**Homo sapiens RAB8A Ras-related protein Rab-8A [P61006] (entries 1 to 250 of 1000)**

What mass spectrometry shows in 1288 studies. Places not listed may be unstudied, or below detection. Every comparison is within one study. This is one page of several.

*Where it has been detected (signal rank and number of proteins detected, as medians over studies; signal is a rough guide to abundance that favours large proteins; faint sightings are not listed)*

- pancreatic β-like cell spheroids  rank 96 of 2400 (1 study)
- parietal cortex  rank 150 of 3700 (1 study)
- temporal lobe  rank 160 of 3800 (1 study)
- occipital cortex  rank 210 of 3800 (1 study)
- placenta  rank 170 of 2500 (1 study)
- IMR-90 cells  rank 380 of 7500 (1 study)
- dermal microvascular endothelial cells  rank 400 of 6700 (2 studies, 270 to 530)
- blood platelets  rank 250 of 2600 (4 studies, 130 to 500)
- PEO1 cells  rank 400 of 6300 (1 study)
- N/TERT-1 keratinocytes  rank 430 of 6900 (1 study)
- colon goblet cells  rank 440 of 6800 (1 study)
- medulla oblongata  rank 290 of 2900 (1 study)
- seminal vesicle  rank 240 of 1800 (1 study)
- blood  rank 340 of 3400 (1 study)
- seminal plasma  rank 160 of 780 (1 study)
- proximal tubular epithelial cells  rank 500 of 6400 (1 study)
- platelets  rank 350 of 3100 (7 studies, 220 to 1000)
- transplanted colon organoids  rank 440 of 4700 (1 study)
- Merkel cell carcinoma xenograft tumor (Homo sapiens with Mus musculus)  rank 690 of 11000 (1 study)
- EOL-1 cells  rank 520 of 5900 (1 study)
- macrophages  rank 450 of 3900 (1 study)
- SEM cells  rank 660 of 8100 (1 study)
- bronchoalveolar lavage fluid  rank 500 of 4600 (1 study)
- CD4+ CAR-T cells  rank 540 of 5100 (1 study)
- iPSC-derived cardioids  rank 520 of 4600 (1 study)
- microglia  rank 660 of 7200 (1 study)
- CD8+ CAR-T cells  rank 620 of 6400 (1 study)
- duodenum  rank 270 of 1200 (1 study)
- 2-cell embryo  rank 630 of 6100 (1 study)
- gastric tumor tissue immune cells  rank 340 of 1600 (1 study)
- BJ fibroblasts  rank 420 of 2500 (1 study)
- anus  rank 430 of 2600 (1 study)
- OV231 cells  rank 730 of 7200 (1 study)
- RCC4 cells  rank 690 of 6300 (1 study)
- MCF7-TR cells  rank 490 of 3100 (1 study)
- mammary xenograft tumor (Homo sapiens with Mus musculus)  rank 800 of 8100 (1 study)
- valve interstitial cells  rank 790 of 7600 (1 study)
- HMy2.C1R cells  rank 800 of 7700 (1 study)
- ovary  rank 550 of 3600 (2 studies, 220 to 880)
- UT-7 cells  rank 710 of 5900 (1 study)
- blood neutrophils  rank 580 of 3900 (8 studies, middle half 480 to 750)
- HaCaT cells (Homo sapiens with Human alphaherpesvirus 1)  rank 700 of 5800 (1 study)
- semen  rank 330 of 1300 (2 studies, 280 to 380)
- endometrium  rank 590 of 4000 (1 study)
- germinal vesicle oocytes  rank 730 of 6000 (1 study)
- osteoblasts  rank 790 of 7100 (1 study)
- SD-1 cells  rank 720 of 5700 (1 study)
- peripheral blood mononuclear cells  rank 740 of 6100 (4 studies, 440 to 1300)
- GP2d cells  rank 750 of 6200 (1 study)
- chronic lymphocytic leukemia cells  rank 600 of 3800 (3 studies, 500 to 1200)
- monocytes (Homo sapiens with Zika virus)  rank 520 of 2800 (1 study)
- CD4+ T cells  rank 710 of 5200 (4 studies, 260 to 940)
- iPSC-derived endothelial cells  rank 810 of 6700 (1 study)
- Mast97 cells  rank 940 of 8700 (1 study)
- HLE-B3 cells  rank 690 of 4600 (1 study)
- appendix  rank 460 of 2000 (1 study)
- skin mast cells  rank 550 of 2900 (1 study)
- leukemic stem/progenitor cells  rank 920 of 7800 (1 study)
- KCNR cells  rank 980 of 8700 (1 study)
- jejunal enterocytes  rank 820 of 6200 (1 study)
- giant cell tumor of bone cells  rank 880 of 7000 (1 study)
- intestinal organoid monolayers (Homo sapiens with microbial community)  rank 850 of 6300 (1 study)
- adipose tissue mast cells  rank 580 of 3000 (1 study)
- osteosarcoma cells  rank 900 of 7100 (1 study)
- skin organoid epidermis  rank 900 of 7100 (1 study)
- MAST109 cells  rank 1000 of 8700 (1 study)
- kidney tubulointerstitium  rank 920 of 6800 (1 study)
- SK-MEL-147 cells  rank 1000 of 8000 (1 study)
- intermediate monocytes  rank 730 of 4100 (1 study)
- OCI-AML5 cells  rank 890 of 5900 (1 study)
- HEK293T cells (Homo sapiens with Severe acute respiratory syndrome coronavirus 2)  rank 850 of 5200 (1 study)
- SKM-1 cells  rank 920 of 6000 (1 study)
- iPSC-derived macrophages  rank 800 of 4500 (4 studies, 87 to 1800)
- mobilized peripheral blood CD34+ cells  rank 1100 of 8300 (1 study)
- bone marrow  rank 750 of 3800 (2 studies, 340 to 1200)
- HEL92.1.7 cells  rank 930 of 5800 (1 study)
- NALM-6 cells  rank 1100 of 8100 (1 study)
- KG-1a cells  rank 950 of 6000 (1 study)
- monocyte-derived macrophages  rank 810 of 4300 (9 studies, middle half 540 to 890)
- BLM cells  rank 1100 of 7700 (1 study)
- PLB-985 cells  rank 950 of 5900 (1 study)
- CD8+ T cell clones  rank 660 of 2800 (1 study)
- sputum  rank 640 of 2600 (1 study)
- bile duct  rank 860 of 4600 (1 study)
- neutrophils  rank 680 of 2900 (5 studies, 360 to 1000)
- head and neck squamous cell carcinoma tumor  rank 1200 of 9200 (1 study)
- HMEC-1 cells  rank 730 of 3300 (1 study)
- AML cells  rank 980 of 5800 (4 studies, 720 to 3500)
- KM12C cells  rank 1100 of 6800 (1 study)
- nasal mucosa  rank 820 of 4000 (1 study)
- liver spheroids  rank 790 of 3700 (2 studies, 610 to 970)
- 3D bone model  rank 760 of 3300 (1 study)
- stratum corneum  rank 780 of 3500 (1 study)
- gastric tumor tissue  rank 510 of 1500 (1 study)
- AC16 cells  rank 1100 of 6500 (2 studies, 810 to 1300)
- prostate  rank 910 of 4700 (2 studies, 290 to 1500)
- U251 cells  rank 980 of 5400 (3 studies, 960 to 1600)
- Ramos cells  rank 890 of 4500 (5 studies, 750 to 1600)
- fibroblasts (Homo sapiens with Human betaherpesvirus 5)  rank 1100 of 6900 (1 study)
- OSU-CLL cells  rank 390 of 840 (1 study)
- T cells  rank 840 of 3900 (6 studies, 350 to 1300)
- PL-21 cells  rank 1000 of 5700 (1 study)
- hepatocyte-like cells  rank 780 of 3300 (1 study)
- OV81.2 cells  rank 1200 of 7200 (1 study)
- NCI-H23 cells  rank 1100 of 6100 (2 studies, 700 to 1400)
- Flp-In T-REx 293 cells  rank 1300 of 8300 (1 study)
- HSC-6 cells  rank 780 of 3200 (1 study)
- retinal pigment epithelium  rank 1200 of 7100 (1 study)
- T-ALL cells  rank 960 of 4800 (2 studies, 850 to 1100)
- A431 cells  rank 1100 of 6200 (4 studies, 950 to 1900)
- KM12L4a cells  rank 1000 of 5600 (1 study)
- SET-2 cells  rank 1100 of 5900 (1 study)
- NCI-H1975 cells  rank 1000 of 5500 (2 studies, 930 to 1100)
- bone marrow mesenchymal stem cells  rank 890 of 4000 (3 studies, 700 to 1900)
- T-REx-293 cells  rank 1200 of 7100 (2 studies, 900 to 1500)
- low-grade serous ovarian carcinoma cell lines  rank 1000 of 5500 (1 study)
- QBI-293 cells  rank 1200 of 7000 (1 study)
- ARPE-19 cells  rank 1300 of 8300 (1 study)
- VCaP cells  rank 1100 of 6300 (2 studies, 1100 to 1200)
- KYSE-270 cells  rank 1300 of 8300 (1 study)
- Jurkat cells  rank 1100 of 6200 (15 studies, middle half 750 to 1800)
- bone marrow plasma cells  rank 1000 of 4900 (2 studies, 680 to 1400)
- KM12SM cells  rank 1200 of 6700 (1 study)
- ML-2 cells  rank 1100 of 5800 (1 study)
- HL-60 cells  rank 1100 of 5500 (4 studies, 720 to 1600)
- U1 cells (Homo sapiens with Human immunodeficiency virus 1)  rank 1200 of 6400 (1 study)
- tonsil  rank 890 of 3600 (2 studies, 240 to 1500)
- LPS141 cells  rank 1200 of 6600 (1 study)
- intrahepatic cholangiocarcinoma cell lines  rank 770 of 2700 (1 study)
- MV4-11 cells  rank 1200 of 6700 (5 studies, 480 to 2000)
- NCI-H1568 cells  rank 1300 of 7200 (1 study)
- PSN1 cells  rank 1400 of 8900 (1 study)
- lung microvascular endothelial cells  rank 1000 of 4600 (1 study)
- KG-1 cells  rank 1200 of 6000 (1 study)
- peripheral blood AML blasts  rank 1100 of 5500 (1 study)
- MCF-7 cells  rank 1000 of 4600 (29 studies, middle half 820 to 1600)
- epidermis  rank 780 of 2600 (1 study)
- bladder cancer cell lines  rank 1100 of 4900 (1 study)
- GSC456 glioblastoma stem cells  rank 1300 of 7000 (1 study)
- MFM223 and MDA-MB-231 cells  rank 1300 of 6900 (1 study)
- neural progenitor cells  rank 1300 of 7300 (3 studies, 1300 to 1900)
- MOLM-13 cells  rank 1300 of 7600 (2 studies, 1200 to 1500)
- RS4;11 cells  rank 1200 of 5800 (1 study)
- red blood cells  rank 430 of 760 (5 studies, 180 to 480)
- jejunal mucosa  rank 1200 of 6400 (1 study)
- SIG-M5 cells  rank 1200 of 5800 (1 study)
- colon organoids  rank 1100 of 5400 (2 studies, 620 to 1700)
- exocrine pancreas parenchyma  rank 1200 of 5900 (1 study)
- endothelial colony forming cells  rank 1400 of 8300 (1 study)
- MM.1S cells  rank 1100 of 5400 (7 studies, 590 to 2000)
- HFFF2 cells (Homo sapiens with Human betaherpesvirus 5)  rank 1300 of 6800 (1 study)
- SK-MEL-2 cells  rank 1300 of 6600 (1 study)
- SeAx cells  rank 920 of 3500 (1 study)
- lung adenocarcinoma cells  rank 1300 of 7100 (2 studies)
- medulloblastoma tumor  rank 1400 of 8300 (1 study)
- iPSC-derived microglia  rank 1300 of 6500 (3 studies, 1000 to 1400)
- blastocyst  rank 1200 of 5800 (1 study)
- white matter  rank 890 of 3100 (4 studies, 230 to 3200)
- 451Lu cells  rank 1000 of 4000 (1 study)
- Capan-2 cells  rank 1100 of 4900 (1 study)
- SW620 cells  rank 1300 of 6500 (5 studies, 830 to 1500)
- anterior lens capsule  rank 1200 of 5500 (1 study)
- HSMM-C3 cells  rank 1000 of 4100 (1 study)
- dermal fibroblasts  rank 1200 of 5700 (9 studies, middle half 970 to 1400)
- dermal lymphatic endothelial cells  rank 1100 of 4600 (1 study)
- peripheral blood leukemia cells  rank 1200 of 5600 (3 studies, 1100 to 1200)
- ME-1 cells  rank 1200 of 5800 (1 study)
- HEL cells  rank 1200 of 5500 (1 study)
- articular chondrocytes  rank 1400 of 7200 (1 study)
- amnion  rank 750 of 2100 (1 study)
- SF188 cells  rank 860 of 2800 (1 study)
- TIG-3 cells  rank 1400 of 6700 (1 study)
- SW480 cells  rank 1400 of 6900 (7 studies, 1100 to 3200)
- SW1463 cells  rank 1500 of 8600 (1 study)
- breast  rank 1300 of 5900 (3 studies, 1200 to 1900)
- DU145 cells  rank 1300 of 6200 (2 studies, 1000 to 1600)
- MIA PaCa-2 cells  rank 1200 of 5200 (10 studies, middle half 1100 to 1900)
- gastric cancer cell lines  rank 1500 of 7500 (1 study)
- oocytes  rank 730 of 1900 (1 study)
- MEG-01 cells  rank 1400 of 7300 (2 studies, 1400 to 1500)
- HFFF2 cells  rank 1400 of 6700 (1 study)
- U937 cells  rank 1200 of 5400 (6 studies, 130 to 2300)
- 293T cells (Homo sapiens with Severe acute respiratory syndrome coronavirus 2)  rank 1500 of 7600 (1 study)
- monocytes  rank 910 of 2900 (4 studies, 540 to 1400)
- iris  rank 890 of 2800 (1 study)
- regulatory T cells  rank 950 of 3100 (1 study)
- MelJuSo cells  rank 1200 of 5000 (2 studies, 1200 to 1300)
- induced neurons  rank 1400 of 6700 (4 studies, 640 to 2100)
- CHME3 cells  rank 1000 of 3800 (1 study)
- thyroid  rank 780 of 2100 (2 studies, 750 to 810)
- MRC-5 cells (Homo sapiens with Simian adenovirus Y25 with Severe acute respiratory syndrome coronavirus 2)  rank 1300 of 5900 (1 study)
- HPNE cells  rank 1200 of 4900 (1 study)
- OCI cells  rank 920 of 2900 (1 study)
- umbilical vein endothelial cells  rank 1100 of 4100 (6 studies, 180 to 2000)
- iPSC-derived astrocytes  rank 1400 of 6800 (4 studies, 1300 to 1500)
- NB4 cells  rank 1200 of 4900 (2 studies, 1000 to 1400)
- kidney tubular epithelial cells  rank 1700 of 9200 (1 study)
- gastric tumor stroma  rank 680 of 1500 (1 study)
- PNT1A cells  rank 1300 of 5300 (1 study)
- AMO-1 cells  rank 1300 of 5300 (1 study)
- bile  rank 790 of 2000 (2 studies, 510 to 1100)
- kidney organoids  rank 1100 of 4200 (1 study)
- NBL-S cells  rank 1100 of 3900 (1 study)
- activated CD4+ T cells  rank 1000 of 3400 (1 study)
- brain endothelial cells  rank 1600 of 8500 (1 study)
- HCT-15 cells  rank 1300 of 5900 (2 studies, 580 to 2100)
- cerebral organoids  rank 1400 of 6100 (7 studies, 920 to 3500)
- MRC-5 cells  rank 1000 of 3500 (3 studies, 760 to 1400)
- patient-derived tumoroids  rank 1400 of 6600 (1 study)
- renal proximal tubular epithelial cells (Homo sapiens with BK polyomavirus)  rank 1500 of 7500 (1 study)
- H1688 cells  rank 830 of 2200 (1 study)
- blood outgrowth endothelial cells  rank 1600 of 8300 (1 study)
- HaCaT cells  rank 1500 of 7100 (4 studies, 680 to 2500)
- BPH1 cells  rank 710 of 1600 (1 study)
- pancreatic tumor  rank 1300 of 5100 (4 studies, 530 to 1900)
- Huh7 cells (Homo sapiens with Severe acute respiratory syndrome coronavirus 2)  rank 1600 of 7600 (1 study)
- DKFZ-BT40 cells  rank 1400 of 5600 (1 study)
- CD3+ T cells  rank 1000 of 3100 (1 study)
- HEK293 cells  rank 1300 of 5500 (47 studies, middle half 1000 to 1700)
- sperm  rank 920 of 2600 (7 studies, 340 to 1800)
- amniotic fluid cells  rank 940 of 2700 (1 study)
- renal proximal tubular epithelial cells  rank 1600 of 7500 (1 study)
- CD8+ T cells  rank 930 of 2600 (3 studies, 340 to 1500)
- pancreatic stroma  rank 1300 of 5300 (1 study)
- placental villi  rank 1000 of 3200 (1 study)
- OCI-AML2 cells  rank 1300 of 5200 (2 studies, 1000 to 1600)
- cholangiocytes  rank 1600 of 7500 (1 study)
- HFFF-TERT fibroblasts (Homo sapiens with Human betaherpesvirus 5)  rank 1500 of 7000 (2 studies, 1100 to 1900)
- NCI-H292 cells  rank 1400 of 6000 (1 study)
- placental villi (Homo sapiens with Zika virus)  rank 1000 of 3200 (1 study)
- iPSC-derived midbrain dopaminergic neurons  rank 1500 of 6800 (2 studies, 600 to 2400)
- metastatic pancreatic ductal adenocarcinoma tumor  rank 1500 of 7000 (1 study)
- LN-18 cells  rank 880 of 2300 (1 study)
- NCI-H2030 cells  rank 1400 of 5600 (2 studies, 1200 to 1500)
- HFE145 cells  rank 910 of 2400 (1 study)
- epithelial cells  rank 990 of 2900 (1 study)
- liver endothelial cells  rank 1700 of 8400 (1 study)
- tumor-associated macrophages  rank 1300 of 4700 (2 studies, 680 to 1900)
- thyroid gland  rank 1200 of 4100 (2 studies, 420 to 2000)
- EGI-1 cells  rank 1400 of 5800 (1 study)
- HUVEC  rank 1500 of 6300 (6 studies, 690 to 2500)
- RH36 cells  rank 1200 of 4300 (1 study)
- hepatocytes  rank 1200 of 4100 (7 studies, 410 to 3000)
- breast tumor  rank 1300 of 4600 (5 studies, 560 to 2100)
- CD34+ hematopoietic stem/progenitor cells  rank 1600 of 7000 (1 study)
- lung endothelial cells  rank 1700 of 8500 (1 study)
- terminal ileum  rank 740 of 1500 (1 study)
- HMC3 cells  rank 1700 of 8100 (2 studies, 1100 to 2300)
- jejunal enteroids  rank 1600 of 6700 (1 study)
- 143B cells  rank 1300 of 4500 (1 study)